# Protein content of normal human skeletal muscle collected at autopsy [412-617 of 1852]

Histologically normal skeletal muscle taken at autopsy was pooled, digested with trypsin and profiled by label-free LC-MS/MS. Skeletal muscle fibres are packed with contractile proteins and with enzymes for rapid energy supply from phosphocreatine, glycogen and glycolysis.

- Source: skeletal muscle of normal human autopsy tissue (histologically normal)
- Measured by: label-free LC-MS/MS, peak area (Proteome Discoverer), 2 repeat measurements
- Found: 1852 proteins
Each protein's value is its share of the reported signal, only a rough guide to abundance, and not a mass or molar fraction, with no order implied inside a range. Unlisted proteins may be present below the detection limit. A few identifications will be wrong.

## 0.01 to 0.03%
- Mth938 domain-containing protein (AAMDC)
- Cytoplasmic aconitate hydratase (ACO1)
- Acyl-coenzyme A thioesterase 13 (ACOT13)
- Hydroxyacid-oxoacid transhydrogenase, mitochondrial (ADHFE1)
- Inactive ADP-ribosyltransferase ARH2 (ADPRHL1)
- Adenylosuccinate lyase (ADSL)
- Adenosylhomocysteinase (AHCY)
- GTP:AMP phosphotransferase AK3, mitochondrial (AK3)
- Aflatoxin B1 aldehyde reductase member 2 (AKR7A2)
- Aldehyde dehydrogenase X, mitochondrial (ALDH1B1)
- Methylmalonate-semialdehyde/malonate-semialdehyde dehydrogenase [acylating], mitochondrial (ALDH6A1)
- Acylamino-acid-releasing enzyme (APEH)
- Damage-control phosphatase ARMT1 (ARMT1)
- Sodium/potassium-transporting ATPase subunit alpha-1 (ATP1A1)
- D-beta-hydroxybutyrate dehydrogenase, mitochondrial (BDH1)
- Calreticulin (CALR)
- Adenylyl cyclase-associated protein 2 (CAP2)
- Calpastatin (CAST)
- T-complex protein 1 subunit theta (CCT8)
- Cadherin-13 (CDH13)
- CDGSH iron-sulfur domain-containing protein 1 (CISD1)
- Clathrin heavy chain 1 (CLTC)
- COP9 signalosome complex subunit 3 (COPS3)
- Ubiquinone biosynthesis protein COQ9, mitochondrial (COQ9)
- Cytochrome c oxidase subunit 6B1 (COX6B1)
- Ceruloplasmin (CP)
- Dynactin subunit 2 (DCTN2)
- D-dopachrome decarboxylase (DDT)
- Dynein light chain 1, cytoplasmic (DYNLL1)
- Dynein light chain 2, cytoplasmic (DYNLL2)
- Dysferlin (DYSF)
- Enoyl-CoA delta isomerase 1, mitochondrial (ECI1)
- Eukaryotic initiation factor 4A-I (EIF4A1)
- Eukaryotic initiation factor 4A-II (EIF4A2)
- Eukaryotic initiation factor 4A-III (EIF4A3)
- Endonuclease domain-containing 1 protein (ENDOD1)
- Epoxide hydrolase 1 (EPHX1)
- Epiplakin (EPPK1)
- Fatty acid-binding protein 5 (FABP5)
- Oxaloacetate tautomerase FAHD1, mitochondrial (FAHD1)
- FUN14 domain-containing protein 2 (FUNDC2)
- 1,4-alpha-glucan-branching enzyme (GBE1)
- Glyoxalase domain-containing protein 4 (GLOD4)
- Glutamate dehydrogenase 1, mitochondrial (GLUD1)
- Glutamate dehydrogenase 2, mitochondrial (GLUD2)
- Alanine aminotransferase 1 (GPT)
- Growth factor receptor-bound protein 2 (GRB2)
- Glutathione S-transferase Mu 1 (GSTM1)
- Glutathione S-transferase Mu 4 (GSTM4)
- Glycogen [starch] synthase, liver (GYS2)
- Histone H2A type 2-B (H2AC21)
- Hydroxyacylglutathione hydrolase, mitochondrial (HAGH)
- Hexokinase-1 (HK1)
- Heterogeneous nuclear ribonucleoprotein D0 (HNRNPD)
- Heterogeneous nuclear ribonucleoprotein D-like (HNRNPDL)
- Heterogeneous nuclear ribonucleoprotein H3 (HNRNPH3)
- Heat shock 70 kDa protein 4 (HSPA4)
- Immunoglobulin lambda-like polypeptide 5 (IGLL5)
- Isochorismatase domain-containing protein 2 (ISOC2)
- Junctional sarcoplasmic reticulum protein 1 (JSRP1)
- Keratin, type II cytoskeletal 7 (KRT7)
- Keratin, type II cytoskeletal 8 (KRT8)
- Prelamin-A/C (LMNA)
- Leucine-rich PPR motif-containing protein, mitochondrial (LRPPRC)
- Leucine-rich repeat-containing protein 20 (LRRC20)
- Acyl-protein thioesterase 1 (LYPLA1)
- Amine oxidase [flavin-containing] B (MAOB)
- Microfibrillar-associated protein 5 (MFAP5)
- Metallothionein-1H (MT1H)
- Myosin light chain kinase 2, skeletal/cardiac muscle (MYLK2)
- Myozenin-1 (MYOZ1)
- NAD(P)H-hydrate epimerase (NAXE)
- NADH dehydrogenase [ubiquinone] 1 alpha subcomplex subunit 12 (NDUFA12)
- NADH dehydrogenase [ubiquinone] 1 beta subcomplex subunit 10 (NDUFB10)
- NADH dehydrogenase [ubiquinone] 1 beta subcomplex subunit 4 (NDUFB4)
- NADH dehydrogenase [ubiquinone] iron-sulfur protein 2, mitochondrial (NDUFS2)
- NADH dehydrogenase [ubiquinone] iron-sulfur protein 8, mitochondrial (NDUFS8)
- NADH dehydrogenase [ubiquinone] flavoprotein 1, mitochondrial (NDUFV1)
- Nucleolar protein 3 (NOL3)
- Nuclear transport factor 2 (NUTF2)
- Outer dense fiber protein 2 (ODF2)
- Obg-like ATPase 1 (OLA1)
- Protein kinase C and casein kinase substrate in neurons protein 3 (PACSIN3)
- Poly(rC)-binding protein 2 (PCBP2)
- Poly(rC)-binding protein 3 (PCBP3)
- Prenylcysteine oxidase 1 (PCYOX1)
- Protein disulfide-isomerase A3 (PDIA3)
- PDZ and LIM domain protein 5 (PDLIM5)
- Phosphoglucomutase-like protein 5 (PGM5)
- Perilipin-3 (PLIN3)
- Pyridoxal phosphate homeostasis protein (PLPBP)
- Serine/threonine-protein phosphatase PP1-beta catalytic subunit (PPP1CB)
- Peroxiredoxin-4 (PRDX4)
- Prolargin (PRELP)
- Proteasome subunit beta type-2 (PSMB2)
- Prostaglandin E synthase 3 (PTGES3)
- Serine/threonine-protein phosphatase 2A activator (PTPA)
- Ras-related protein Rab-13 (RAB13)
- Ras-related protein Rab-15 (RAB15)
- Ras-related protein Rab-1A (RAB1A)
- Ras-related protein Rab-1B (RAB1B)
- Ras-related protein Rab-35 (RAB35)
- Ras-related protein Rab-8A (RAB8A)
- Ras-related protein Rab-8B (RAB8B)
- UV excision repair protein RAD23 homolog B (RAD23B)
- Radixin (RDX)
- Large ribosomal subunit protein uL5 (RPL11)
- Large ribosomal subunit protein uL11 (RPL12)
- Large ribosomal subunit protein uL14 (RPL23)
- Large ribosomal subunit protein uL23 (RPL23A)
- Large ribosomal subunit protein uL15 (RPL27A)
- Large ribosomal subunit protein eL8 (RPL7A)
- Small ribosomal subunit protein eS10 (RPS10)
- Small ribosomal subunit protein uS5 (RPS2)
- Small ribosomal subunit protein uS10 (RPS20)
- Small ribosomal subunit protein eS25 (RPS25)
- Small ribosomal subunit protein eS1 (RPS3A)
- Small ribosomal subunit protein uS4 (RPS9)
- Alpha-sarcoglycan (SGCA)
- SH3 domain-binding glutamic acid-rich protein (SH3BGR)
- Electrogenic aspartate/glutamate antiporter SLC25A13, mitochondrial (SLC25A13)
- Smoothelin-like protein 1 (SMTNL1)
- Alpha-1-syntrophin (SNTA1)
- Superoxide dismutase [Mn], mitochondrial (SOD2)
- Sepiapterin reductase (SPR)
- Heterogeneous nuclear ribonucleoprotein Q (SYNCRIP)
- Synaptophysin-like protein 1 (SYPL1)
- Transgelin (TAGLN)
- Troponin T, fast skeletal muscle (TNNT3)
- Thiosulfate sulfurtransferase (TST)
- Tubulin beta-6 chain (TUBB6)
- Ubiquitin-conjugating enzyme E2 D3 (UBE2D3)
- NEDD8-conjugating enzyme Ubc12 (UBE2M)
- Ubiquitin-conjugating enzyme E2 variant 2 (UBE2V2)
- Ubiquitin carboxyl-terminal hydrolase 17-like protein 5 (USP17L5)
- Vinculin (VCL)
- WD repeat-containing protein 1 (WDR1)
- Xin actin-binding repeat-containing protein 1 (XIRP1)
- Y-box-binding protein 3 (YBX3)

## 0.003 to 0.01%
- Apoptosis-inducing factor 1, mitochondrial (AIFM1)
- Apolipoprotein A-II (APOA2)
- Apolipoprotein A-IV (APOA4)
- ATP synthase F(1) complex subunit delta, mitochondrial (ATP5F1D)
- Complement C3 (C3)
- Calcium/calmodulin-dependent protein kinase type II subunit alpha (CAMK2A)
- Calcium/calmodulin-dependent protein kinase type II subunit delta (CAMK2D)
- Calcium/calmodulin-dependent protein kinase type II subunit gamma (CAMK2G)
- T-complex protein 1 subunit beta (CCT2)
- Platelet glycoprotein 4 (CD36)
- Hsp90 co-chaperone Cdc37 (CDC37)
- Coiled-coil-helix-coiled-coil-helix domain-containing protein 2 (CHCHD2)
- Cytochrome c oxidase subunit 7A2, mitochondrial (COX7A2)
- Carnitine O-palmitoyltransferase 1, muscle isoform (CPT1B)
- Protein CutA (CUTA)
- CXXC motif containing zinc binding protein (CZIB)
- Acyl-CoA-binding protein (DBI)
- Dystrophin (DMD)
- DnaJ homolog subfamily B member 4 (DNAJB4)
- Dynein light chain roadblock-type 1 (DYNLRB1)
- 116 kDa U5 small nuclear ribonucleoprotein component (EFTUD2)
- Elongin-B (ELOB)
- Echinoderm microtubule-associated protein-like 2 (EML2)
- Laforin (EPM2A)
- Mitochondrial fission 1 protein (FIS1)
- Heat shock 70 kDa protein 4L (HSPA4L)
- Isocitrate dehydrogenase [NAD] subunit gamma, mitochondrial (IDH3G)
- Isopentenyl-diphosphate Delta-isomerase 1 (IDI1)
- Immunoglobulin superfamily member 1 (IGSF1)
- MICOS complex subunit MIC60 (IMMT)
- Isovaleryl-CoA dehydrogenase, mitochondrial (IVD)
- Kelch-like protein 40 (KLHL40)
- Importin subunit alpha-3 (KPNA4)
- Cytosol aminopeptidase (LAP3)
- Leukotriene A-4 hydrolase (LTA4H)
- Microsomal glutathione S-transferase 2 (MGST2)
- Nucleolin (NCL)
- NADH dehydrogenase [ubiquinone] 1 alpha subcomplex subunit 2 (NDUFA2)
- NADH dehydrogenase [ubiquinone] 1 alpha subcomplex subunit 7 (NDUFA7)
- NADH dehydrogenase [ubiquinone] iron-sulfur protein 6, mitochondrial (NDUFS6)
- Nucleoside diphosphate kinase B (NME2)
- Pyruvate dehydrogenase E1 component subunit alpha, testis-specific form, mitochondrial (PDHA2)
- Glycerol-3-phosphate phosphatase (PGP)
- Pyridoxine-5'-phosphate oxidase (PNPO)
- Inorganic pyrophosphatase (PPA1)
- Serine/threonine-protein phosphatase PP1-alpha catalytic subunit (PPP1CA)
- Serine/threonine-protein phosphatase PP1-gamma catalytic subunit (PPP1CC)
- cAMP-dependent protein kinase catalytic subunit beta (PRKACB)
- Proteasome subunit alpha type-4 (PSMA4)
- Proteasome subunit alpha type-5 (PSMA5)
- Proteasome subunit alpha type-6 (PSMA6)
- Proteasome subunit beta type-6 (PSMB6)
- Ras-related protein Rab-10 (RAB10)
- Large ribosomal subunit protein eL18 (RPL18)
- Large ribosomal subunit protein eL19 (RPL19)
- Large ribosomal subunit protein uL4 (RPL4)
- Small ribosomal subunit protein uS15 (RPS13)
- Small ribosomal subunit protein uS11 (RPS14)
- Small ribosomal subunit protein uS12 (RPS23)
- Small ribosomal subunit protein eS6 (RPS6)
- Alpha-1-antichymotrypsin (SERPINA3)
- Transaldolase (TALDO1)
- Translationally-controlled tumor protein (TPT1)
- Ubiquitin-conjugating enzyme E2 L5 (UBE2L5)
- Ubiquitin-conjugating enzyme E2 N (UBE2N)
- Ubiquitin-conjugating enzyme E2 variant 1 (UBE2V1)
- Tryptophan--tRNA ligase, cytoplasmic (WARS1)